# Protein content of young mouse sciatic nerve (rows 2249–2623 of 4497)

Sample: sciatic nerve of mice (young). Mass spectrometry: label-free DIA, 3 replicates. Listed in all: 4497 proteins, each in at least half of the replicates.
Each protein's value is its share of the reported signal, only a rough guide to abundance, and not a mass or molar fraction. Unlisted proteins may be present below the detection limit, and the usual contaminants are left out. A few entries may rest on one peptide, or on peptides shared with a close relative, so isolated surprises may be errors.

Plgrkt (Plasminogen receptor (KT)): 34 ppm; Trip10 (Cdc42-interacting protein 4): 34 ppm; Rbm8a (RNA-binding protein 8A): 34 ppm; Ndufv3 (NADH dehydrogenase [ubiquinone] flavoprotein 3, mitochondrial): 34 ppm; Fmo1 (Flavin-containing monooxygenase 1): 34 ppm; Ppp2cb (Serine/threonine-protein phosphatase 2A catalytic subunit beta isoform): 34 ppm; Acin1 (Apoptotic chromatin condensation inducer in the nucleus): 34 ppm; Adissp (Adipose-secreted signaling protein): 34 ppm; Abce1 (ATP-binding cassette sub-family E member 1): 34 ppm; Eml4 (Echinoderm microtubule-associated protein-like 4): 34 ppm; Washc2 (WASH complex subunit 2): 34 ppm.
Cyp51a1 (Lanosterol 14-alpha demethylase): 34 ppm; Xpnpep1 (Xaa-Pro aminopeptidase 1): 34 ppm; Etfdh (Electron transfer flavoprotein-ubiquinone oxidoreductase, mitochondrial): 34 ppm; Tiprl (TIP41-like protein): 34 ppm; Numbl (Numb-like protein): 34 ppm; Krt7 (Keratin, type II cytoskeletal 7): 34 ppm; Asph (Aspartyl/asparaginyl beta-hydroxylase): 34 ppm; Vps11 (Vacuolar protein sorting-associated protein 11 homolog): 34 ppm; Cacna2d1 (Voltage-dependent calcium channel subunit alpha-2/delta-1): 34 ppm; Clybl (Citramalyl-CoA lyase, mitochondrial): 34 ppm; Olfml3 (Olfactomedin-like protein 3): 34 ppm.
U2af1 (Splicing factor U2AF 35 kDa subunit): 33 ppm; Mark3 (MAP/microtubule affinity-regulating kinase 3): 33 ppm; Gpc6 (Glypican-6): 33 ppm; Srrt (Serrate RNA effector molecule homolog): 33 ppm; Ppp3cb (Serine/threonine-protein phosphatase 2B catalytic subunit beta isoform): 33 ppm; Apoc3 (Apolipoprotein C-III): 33 ppm; Psmd1 (26S proteasome non-ATPase regulatory subunit 1): 33 ppm; Ncald (Neurocalcin-delta): 33 ppm; Fbln1 (Fibulin-1): 33 ppm; Ptpdc1 (Protein tyrosine phosphatase domain-containing protein 1): 33 ppm; Sqor (Sulfide:quinone oxidoreductase, mitochondrial): 33 ppm.
Kif2a (Kinesin-like protein KIF2A): 33 ppm; Wdr37 (WD repeat-containing protein 37): 33 ppm; Grpel1 (GrpE protein homolog 1, mitochondrial): 33 ppm; Washc3 (WASH complex subunit 3): 33 ppm; Cd55 (Complement decay-accelerating factor, GPI-anchored): 33 ppm; Nqo1 (NAD(P)H dehydrogenase [quinone] 1): 33 ppm; Snrnp200 (U5 small nuclear ribonucleoprotein 200 kDa helicase): 33 ppm; Rpl36 (Large ribosomal subunit protein eL36): 33 ppm; Dnajb6 (DnaJ homolog subfamily B member 6): 33 ppm; Limd1 (LIM domain-containing protein 1): 33 ppm; Gmppb (Mannose-1-phosphate guanylyltransferase catalytic subunit beta): 33 ppm.
Suclg2 (Succinate--CoA ligase [GDP-forming] subunit beta, mitochondrial): 33 ppm; Sync (Syncoilin): 33 ppm; Snf8 (Vacuolar-sorting protein SNF8): 33 ppm; Chmp2b (Charged multivesicular body protein 2b): 33 ppm; Vwa8 (von Willebrand factor A domain-containing protein 8): 33 ppm; Stam2 (Signal transducing adapter molecule 2): 33 ppm; Eif2s3x (Eukaryotic translation initiation factor 2 subunit 3, X-linked): 33 ppm; Fdxr (NADPH:adrenodoxin oxidoreductase, mitochondrial): 33 ppm; Ubap2l (Ubiquitin-associated protein 2-like): 33 ppm; Iscu (Iron-sulfur cluster assembly enzyme ISCU): 33 ppm; Fstl1 (Follistatin-related protein 1): 33 ppm.
Ppl (Periplakin): 33 ppm; Rabgef1 (Rab5 GDP/GTP exchange factor): 33 ppm; Septin10 (Septin-10): 33 ppm; Psmd3 (26S proteasome non-ATPase regulatory subunit 3): 33 ppm; Mtdh (Protein LYRIC): 32 ppm; Trappc4 (Trafficking protein particle complex subunit 4): 32 ppm; Dazap1 (DAZ-associated protein 1): 32 ppm; Phospho1 (Phosphoethanolamine/phosphocholine phosphatase): 32 ppm; Creb1 (Cyclic AMP-responsive element-binding protein 1): 32 ppm; Apmap (Adipocyte plasma membrane-associated protein): 32 ppm; Lifr (Leukemia inhibitory factor receptor): 32 ppm.
Sec11a (Signal peptidase complex catalytic subunit SEC11A): 32 ppm; Tmem14c (Transmembrane protein 14C): 32 ppm; Nf2 (Merlin): 32 ppm; Tnik (Traf2 and NCK-interacting protein kinase): 32 ppm; Elovl1 (Very long chain fatty acid elongase 1): 32 ppm; Magi2 (Membrane-associated guanylate kinase, WW and PDZ domain-containing protein 2): 32 ppm; Ppfibp1 (Liprin-beta-1): 32 ppm; Uox (Uricase): 32 ppm; Pdxp (Chronophin): 32 ppm; Sf3b3 (Splicing factor 3B subunit 3): 32 ppm; Sidt2 (SID1 transmembrane family member 2): 32 ppm.
Zfyve19 (Abscission/NoCut checkpoint regulator): 32 ppm; Cystm1 (Cysteine-rich and transmembrane domain-containing protein 1): 32 ppm; Gnb5 (Guanine nucleotide-binding protein subunit beta-5): 32 ppm; Uchl5 (Ubiquitin carboxyl-terminal hydrolase isozyme L5): 32 ppm; Gclc (Glutamate--cysteine ligase catalytic subunit): 32 ppm; Znf106 (Zinc finger protein 106): 32 ppm; Eif4e (Eukaryotic translation initiation factor 4E): 32 ppm; Rabep2 (Rab GTPase-binding effector protein 2): 32 ppm; Chchd6 (MICOS complex subunit Mic25): 32 ppm; Lbh (Protein LBH): 32 ppm; Ipo7 (Importin-7): 32 ppm.
Ank1 (Ankyrin-1): 32 ppm; Hopx (Homeodomain-only protein): 32 ppm; Folr2 (Folate receptor beta): 32 ppm; Stard5 (StAR-related lipid transfer protein 5): 32 ppm; Lsm14a (Protein LSM14 homolog A): 32 ppm; Gcdh (Glutaryl-CoA dehydrogenase, mitochondrial): 31 ppm; Rps6ka3 (Ribosomal protein S6 kinase alpha-3): 31 ppm; Acox1 (Peroxisomal acyl-coenzyme A oxidase 1): 31 ppm; Sntb2 (Beta-2-syntrophin): 31 ppm; Frzb (Secreted frizzled-related protein 3): 31 ppm; Rnf114 (E3 ubiquitin-protein ligase RNF114): 31 ppm.
Ugdh (UDP-glucose 6-dehydrogenase): 31 ppm; Hook3 (Protein Hook homolog 3): 31 ppm; Serinc1 (Serine incorporator 1): 31 ppm; Itga5 (Integrin alpha-5): 31 ppm; Sf1 (Splicing factor 1): 31 ppm; Slc36a2 (Proton-coupled amino acid transporter 2): 31 ppm; Stard10 (START domain-containing protein 10): 31 ppm; Myo1e (Unconventional myosin-Ie): 31 ppm; Tcerg1 (Transcription elongation regulator 1): 31 ppm; Ppp6c (Serine/threonine-protein phosphatase 6 catalytic subunit): 31 ppm; Ssr1 (Translocon-associated protein subunit alpha): 31 ppm.
Dpm1 (Dolichol-phosphate mannosyltransferase subunit 1): 31 ppm; Mcu (Calcium uniporter protein, mitochondrial): 31 ppm; Clpp (ATP-dependent Clp protease proteolytic subunit, mitochondrial): 31 ppm; Tmbim1 (Protein lifeguard 3): 31 ppm; Fa2h (Fatty acid 2-hydroxylase): 31 ppm; Mylk (Myosin light chain kinase, smooth muscle): 31 ppm; Psmd7 (26S proteasome non-ATPase regulatory subunit 7): 31 ppm; Abcb1a (ATP-dependent translocase ABCB1): 31 ppm; Tuba8 (Tubulin alpha-8 chain): 31 ppm; Abcd3 (ATP-binding cassette sub-family D member 3): 31 ppm; Ppil3 (Peptidyl-prolyl cis-trans isomerase-like 3): 31 ppm.
Pak3 (Serine/threonine-protein kinase PAK 3): 31 ppm; Rmdn1 (Regulator of microtubule dynamics protein 1): 31 ppm; Rnps1 (RNA-binding protein with serine-rich domain 1): 31 ppm; Niban1 (Protein Niban 1): 31 ppm; Cdc42ep2 (Cdc42 effector protein 2): 31 ppm; Ap3s1 (AP-3 complex subunit sigma-1): 31 ppm; Cul3 (Cullin-3): 30 ppm; Ociad1 (OCIA domain-containing protein 1): 30 ppm; Cops3 (COP9 signalosome complex subunit 3): 30 ppm; Prg2 (Bone marrow proteoglycan): 30 ppm; Fxyd1 (Phospholemman): 30 ppm.
Eipr1 (EARP and GARP complex-interacting protein 1): 30 ppm; Ttl (Tubulin--tyrosine ligase): 30 ppm; Rabl6 (Rab-like protein 6): 30 ppm; Ephx2 (Bifunctional epoxide hydrolase 2): 30 ppm; Atl1 (Atlastin-1): 30 ppm; Ndufb1 (NADH dehydrogenase [ubiquinone] 1 beta subcomplex subunit 1): 30 ppm; Acad10 (Acyl-CoA dehydrogenase family member 10): 30 ppm; Nudcd3 (NudC domain-containing protein 3): 30 ppm; Nploc4 (Nuclear protein localization protein 4 homolog): 30 ppm; Cd99l2 (CD99 antigen-like protein 2): 30 ppm; Eci2 (Enoyl-CoA delta isomerase 2): 30 ppm.
Znrd2 (Protein ZNRD2): 30 ppm; Skic8 (Superkiller complex protein 8): 30 ppm; Sdhd (Succinate dehydrogenase [ubiquinone] cytochrome b small subunit, mitochondrial): 30 ppm; Borcs8 (BLOC-1-related complex subunit 8): 30 ppm; Uba3 (NEDD8-activating enzyme E1 catalytic subunit): 30 ppm; Vars1 (Valine--tRNA ligase): 30 ppm; Rab23 (Ras-related protein Rab-23): 30 ppm; Sirpa (Tyrosine-protein phosphatase non-receptor type substrate 1): 30 ppm; Stk24 (Serine/threonine-protein kinase 24): 30 ppm; Cpn2 (Carboxypeptidase N subunit 2): 30 ppm; Mmp2 (72 kDa type IV collagenase): 29 ppm.
Sardh (Sarcosine dehydrogenase, mitochondrial): 29 ppm; G3bp2 (Ras GTPase-activating protein-binding protein 2): 29 ppm; Pip5k1c (Phosphatidylinositol 4-phosphate 5-kinase type-1 gamma): 29 ppm; Slc43a3 (Equilibrative nucleobase transporter 1): 29 ppm; Creld2 (Protein disulfide isomerase Creld2): 29 ppm; Map2k6 (Dual specificity mitogen-activated protein kinase kinase 6): 29 ppm; Brcc3 (Lys-63-specific deubiquitinase BRCC36): 29 ppm; Dpy30 (Protein dpy-30 homolog): 29 ppm; Ecscr (Endothelial cell-specific chemotaxis regulator): 29 ppm; Chchd4 (Mitochondrial intermembrane space import and assembly protein 40): 29 ppm; Kif3a (Kinesin-like protein KIF3A): 29 ppm.
Acsf2 (Medium-chain acyl-CoA ligase ACSF2, mitochondrial): 29 ppm; Dnajb2 (DnaJ homolog subfamily B member 2): 29 ppm; Ptrhd1 (Putative peptidyl-tRNA hydrolase PTRHD1): 29 ppm; Ubash3b (Ubiquitin-associated and SH3 domain-containing protein B): 29 ppm; Gid8 (Glucose-induced degradation protein 8 homolog): 29 ppm; Tnnt3 (Troponin T, fast skeletal muscle): 29 ppm; Oplah (5-oxoprolinase): 29 ppm; Egfl8 (Epidermal growth factor-like protein 8): 29 ppm; Arl6ip1 (ADP-ribosylation factor-like protein 6-interacting protein 1): 29 ppm; Rgs3 (Regulator of G-protein signaling 3): 29 ppm; Haao (3-hydroxyanthranilate 3,4-dioxygenase): 29 ppm.
Lrrfip1 (Leucine-rich repeat flightless-interacting protein 1): 29 ppm; Galc (Galactocerebrosidase): 29 ppm; Rock1 (Rho-associated protein kinase 1): 29 ppm; Rpl18a (Large ribosomal subunit protein eL20): 29 ppm; Ctsh (Pro-cathepsin H): 29 ppm; Prkd1/Prkd3 (Serine/threonine-protein kinase D1): 29 ppm; Gbe1 (1,4-alpha-glucan-branching enzyme): 29 ppm; Ccdc22 (Coiled-coil domain-containing protein 22): 29 ppm; Pspc1 (Paraspeckle component 1): 29 ppm; Clasp2 (CLIP-associating protein 2): 29 ppm; Fam162a (Protein FAM162A): 29 ppm.
Gna12 (Guanine nucleotide-binding protein subunit alpha-12): 29 ppm; Kdm3b (Lysine-specific demethylase 3B): 29 ppm; Agfg1 (Arf-GAP domain and FG repeat-containing protein 1): 29 ppm; Slk (STE20-like serine/threonine-protein kinase): 29 ppm; Ap3m1 (AP-3 complex subunit mu-1): 29 ppm; Gnmt (Glycine N-methyltransferase): 29 ppm; Dek (Protein DEK): 29 ppm; Rbms3 (RNA-binding motif, single-stranded-interacting protein 3): 29 ppm; Mydgf (Myeloid-derived growth factor): 28 ppm; Klkb1 (Plasma kallikrein): 28 ppm; Cnn1 (Calponin-1): 28 ppm.
Galk2 (N-acetylgalactosamine kinase): 28 ppm; Suox (Sulfite oxidase, mitochondrial): 28 ppm; Cdkn2c (Cyclin-dependent kinase 4 inhibitor C): 28 ppm; Slc25a24 (Mitochondrial adenyl nucleotide antiporter SLC25A24): 28 ppm; Celf1 (CUGBP Elav-like family member 1): 28 ppm; Acp2 (Lysosomal acid phosphatase): 28 ppm; Mybpc2 (Myosin-binding protein C, fast-type): 28 ppm; P33monox (Putative monooxygenase p33MONOX): 28 ppm; Dhh (Desert hedgehog protein): 28 ppm; Usp9x (Ubiquitin carboxyl-terminal hydrolase 9X): 28 ppm; Mapk9 (Mitogen-activated protein kinase 9): 28 ppm.
Ubxn6 (UBX domain-containing protein 6): 28 ppm; Thbd (Thrombomodulin): 28 ppm; Ndrg3 (Protein NDRG3): 28 ppm; Pdk3 ([Pyruvate dehydrogenase (acetyl-transferring)] kinase isozyme 3, mitochondrial): 28 ppm; Fgf12/Fgf14 (Fibroblast growth factor 12): 28 ppm; Tnni2 (Troponin I, fast skeletal muscle): 28 ppm; Sf3a3 (Splicing factor 3A subunit 3): 28 ppm; Cers2 (Ceramide synthase 2): 28 ppm; Abcf1 (ATP-binding cassette sub-family F member 1): 28 ppm; Creld1 (Protein disulfide isomerase Creld1): 28 ppm; Hsd11b1 (11-beta-hydroxysteroid dehydrogenase 1): 28 ppm.
Uprt (Uracil phosphoribosyltransferase homolog): 28 ppm; Pdcl3 (Phosducin-like protein 3): 28 ppm; Dock9 (Dedicator of cytokinesis protein 9): 28 ppm; Actr10 (Actin-related protein 10): 28 ppm; Ckap5 (Cytoskeleton-associated protein 5): 28 ppm; Mob4 (MOB-like protein phocein): 28 ppm; Letm1 (Mitochondrial proton/calcium exchanger protein): 28 ppm; Bag6 (Large proline-rich protein BAG6): 28 ppm; Dnajb11 (DnaJ homolog subfamily B member 11): 28 ppm; Sorcs1 (VPS10 domain-containing receptor SorCS1): 28 ppm; Ptpra (Receptor-type tyrosine-protein phosphatase alpha): 28 ppm.
Isca2 (Iron-sulfur cluster assembly 2 homolog, mitochondrial): 28 ppm; mt-Co3 (Cytochrome c oxidase subunit 3): 28 ppm; Cox7a1 (Cytochrome c oxidase subunit 7A1, mitochondrial): 28 ppm; Spock2 (Testican-2): 28 ppm; Atp2b2 (Plasma membrane calcium-transporting ATPase 2): 28 ppm; Gna14 (Guanine nucleotide-binding protein subunit alpha-14): 28 ppm; Myo6 (Unconventional myosin-VI): 28 ppm; Sumo1 (Small ubiquitin-related modifier 1): 28 ppm; Nrbp2 (Nuclear receptor-binding protein 2): 28 ppm; Ppic (Peptidyl-prolyl cis-trans isomerase C): 28 ppm; Nucks1 (Nuclear ubiquitous casein and cyclin-dependent kinase substrate 1): 28 ppm.
Copg1 (Coatomer subunit gamma-1): 28 ppm; Usp47 (Ubiquitin carboxyl-terminal hydrolase 47): 28 ppm; D3Ertd751e (UPF0462 protein C4orf33 homolog): 28 ppm; Pck2 (Phosphoenolpyruvate carboxykinase [GTP], mitochondrial): 28 ppm; F12 (Coagulation factor XII): 28 ppm; Ppp1r18 (Phostensin): 28 ppm; Ndufaf2 (NADH dehydrogenase [ubiquinone] 1 alpha subcomplex assembly factor 2): 28 ppm; F13b (Coagulation factor XIII B chain): 28 ppm; Tpp1 (Tripeptidyl-peptidase 1): 28 ppm; Pcyox1l (Prenylcysteine oxidase 1-like): 28 ppm; Lnpk (Endoplasmic reticulum junction formation protein lunapark): 28 ppm.
Brap (BRCA1-associated protein): 28 ppm; Chkb (Choline/ethanolamine kinase): 28 ppm; Rpl24 (Large ribosomal subunit protein eL24): 28 ppm; Mvb12b (Multivesicular body subunit 12B): 28 ppm; Anp32e (Acidic leucine-rich nuclear phosphoprotein 32 family member E): 27 ppm; Swap70 (Switch-associated protein 70): 27 ppm; Cisd2 (CDGSH iron-sulfur domain-containing protein 2): 27 ppm; Apex1 (DNA repair nuclease/redox regulator APEX1): 27 ppm; Gtf2i (General transcription factor II-I): 27 ppm; Azgp1 (Zinc-alpha-2-glycoprotein): 27 ppm; Npl (N-acetylneuraminate lyase): 27 ppm.
Apoc1 (Apolipoprotein C-I): 27 ppm; Tpsb2 (Tryptase beta-2): 27 ppm; Endog (Endonuclease G, mitochondrial): 27 ppm; Stk10 (Serine/threonine-protein kinase 10): 27 ppm; Apip (Methylthioribulose-1-phosphate dehydratase): 27 ppm; Mri1 (Methylthioribose-1-phosphate isomerase): 27 ppm; Myo5b (Unconventional myosin-Vb): 27 ppm; Fam234a (Protein FAM234A): 27 ppm; Clec2l (C-type lectin domain family 2 member L): 27 ppm; Hnrnpa0 (Heterogeneous nuclear ribonucleoprotein A0): 27 ppm; Nebl (LIM zinc-binding domain-containing Nebulette): 27 ppm.
Q6PIU9 (Uncharacterized protein FLJ45252 homolog): 27 ppm; Pex14 (Peroxisomal membrane protein PEX14): 27 ppm; Igkv12-41 (Immunoglobulin kappa chain variable 12-41): 27 ppm; Lbr (Delta(14)-sterol reductase LBR): 27 ppm; Plxna4 (Plexin-A4): 27 ppm; Supt4h1a/Supt4h1b (Transcription elongation factor SPT4-A): 27 ppm; Arsa (Arylsulfatase A): 27 ppm; Clcn2 (Chloride channel protein 2): 27 ppm; Slc7a2 (Cationic amino acid transporter 2): 27 ppm; mt-Nd3 (NADH-ubiquinone oxidoreductase chain 3): 27 ppm; Emilin1 (EMILIN-1): 27 ppm.
Hmgb2 (High mobility group protein B2): 27 ppm; Washc1 (WASH complex subunit 1): 27 ppm; Tmem258 (Dolichyl-diphosphooligosaccharide--protein glycosyltransferase subunit TMEM258): 27 ppm; Lemd2 (LEM domain-containing protein 2): 26 ppm; Ubl4a (Ubiquitin-like protein 4A): 26 ppm; Cap2 (Adenylyl cyclase-associated protein 2): 26 ppm; Arhgap24 (Rho GTPase-activating protein 24): 26 ppm; Kif3c (Kinesin-like protein KIF3C): 26 ppm; Reps2 (RalBP1-associated Eps domain-containing protein 2): 26 ppm; Snrpa1 (U2 small nuclear ribonucleoprotein A'): 26 ppm; Snrpd1 (Small nuclear ribonucleoprotein Sm D1): 26 ppm.
Ubl7 (Ubiquitin-like protein 7): 26 ppm; Pdxdc1 (Pyridoxal-dependent decarboxylase domain-containing protein 1): 26 ppm; Papln (Papilin): 26 ppm; Fam114a2 (Protein FAM114A2): 26 ppm; Mxra7 (Matrix-remodeling-associated protein 7): 26 ppm; Nomo1 (BOS complex subunit NOMO1): 26 ppm; Rab3a (Ras-related protein Rab-3A): 26 ppm; Nfkb1 (Nuclear factor NF-kappa-B p105 subunit): 26 ppm; Jup (Junction plakoglobin): 26 ppm; Txnrd2 (Thioredoxin reductase 2, mitochondrial): 26 ppm; Nsdhl (Sterol-4-alpha-carboxylate 3-dehydrogenase, decarboxylating): 26 ppm.
Lancl2 (LanC-like protein 2): 26 ppm; Ppp2r5b (Serine/threonine-protein phosphatase 2A 56 kDa regulatory subunit beta isoform): 26 ppm; Macrod1 (ADP-ribose glycohydrolase MACROD1): 26 ppm; Arln (Sarcoplasmic/endoplasmic reticulum calcium ATPase regulator ARLN): 26 ppm; Kpna6 (Importin subunit alpha-7): 26 ppm; Bad (Bcl2-associated agonist of cell death): 26 ppm; Lgmn (Legumain): 26 ppm; Prkab2 (5'-AMP-activated protein kinase subunit beta-2): 26 ppm; Uba6 (Ubiquitin-like modifier-activating enzyme 6): 26 ppm; Rab4b (Ras-related protein Rab-4B): 26 ppm; Emc8 (ER membrane protein complex subunit 8): 26 ppm.
Cryl1 (Lambda-crystallin homolog): 26 ppm; Arhgef12 (Rho guanine nucleotide exchange factor 12): 26 ppm; Ppp1r14b (Protein phosphatase 1 regulatory subunit 14B): 26 ppm; Adsl (Adenylosuccinate lyase): 26 ppm; Uggt1 (UDP-glucose:glycoprotein glucosyltransferase 1): 26 ppm; Rpe (Ribulose-phosphate 3-epimerase): 26 ppm; Ppp5c (Serine/threonine-protein phosphatase 5): 26 ppm; Pon3 (Serum paraoxonase/lactonase 3): 26 ppm; Kif3b (Kinesin-like protein KIF3B): 26 ppm; Rnf214 (RING finger protein 214): 26 ppm; Prorsd1 (Prolyl-tRNA synthetase associated domain-containing protein 1): 26 ppm.
Rraga (Ras-related GTP-binding protein A): 26 ppm; Srrm1 (Serine/arginine repetitive matrix protein 1): 26 ppm; Gopc (Golgi-associated PDZ and coiled-coil motif-containing protein): 25 ppm; Rragc (Ras-related GTP-binding protein C): 25 ppm; Arvcf (Splicing regulator ARVCF): 25 ppm; Kera (Keratocan): 25 ppm; Carns1 (Carnosine synthase 1): 25 ppm; Mob2 (MOB kinase activator 2): 25 ppm; Fut8 (Alpha-(1,6)-fucosyltransferase): 25 ppm; Memo1 (Protein MEMO1): 25 ppm; Cplx2 (Complexin-2): 25 ppm.
Snph (Syntaphilin): 25 ppm; Sf3a2 (Splicing factor 3A subunit 2): 25 ppm; Micos13 (MICOS complex subunit MIC13): 25 ppm; Ano6 (Anoctamin-6): 25 ppm; Luc7l2 (Putative RNA-binding protein Luc7-like 2): 25 ppm; Fam98a (Protein FAM98A): 25 ppm; Scrn2 (Secernin-2): 25 ppm; Usp6nl (USP6 N-terminal-like protein): 25 ppm; Mtr (Methionine synthase): 25 ppm; Fkbp8 (Peptidyl-prolyl cis-trans isomerase FKBP8): 25 ppm; Ndel1 (Nuclear distribution protein nudE-like 1): 25 ppm.
Pcbp3 (Poly(rC)-binding protein 3): 25 ppm; Sh3pxd2a (SH3 and PX domain-containing protein 2A): 25 ppm; Tmem30a (Cell cycle control protein 50A): 25 ppm; Lsm4 (U6 snRNA-associated Sm-like protein LSm4): 25 ppm; Pgm2 (Phosphopentomutase): 25 ppm; Grcc10 (Protein C10): 25 ppm; Mkrn2 (E3 ubiquitin-protein ligase makorin-2): 25 ppm; Gnaz (Guanine nucleotide-binding protein G(z) subunit alpha): 25 ppm; Ccdc43 (Coiled-coil domain-containing protein 43): 25 ppm; Timm8b (Mitochondrial import inner membrane translocase subunit Tim8 B): 25 ppm; Borcs7 (BLOC-1-related complex subunit 7): 25 ppm.
Dnajc7 (DnaJ homolog subfamily C member 7): 25 ppm; Sra1 (Steroid receptor RNA activator 1): 25 ppm; Igkc (Immunoglobulin kappa constant): 25 ppm; Ipo4 (Importin-4): 25 ppm; Vsx1 (Visual system homeobox 1): 25 ppm; Ctbp2 (C-terminal-binding protein 2): 25 ppm; Rnf126 (E3 ubiquitin-protein ligase RNF126): 25 ppm; Hddc2 (5'-deoxynucleotidase HDDC2): 25 ppm; Gfpt1 (Glutamine--fructose-6-phosphate aminotransferase [isomerizing] 1): 25 ppm; Fcgrt (IgG receptor FcRn large subunit p51): 25 ppm; Luzp1 (Leucine zipper protein 1): 25 ppm.
Stat1 (Signal transducer and activator of transcription 1): 25 ppm.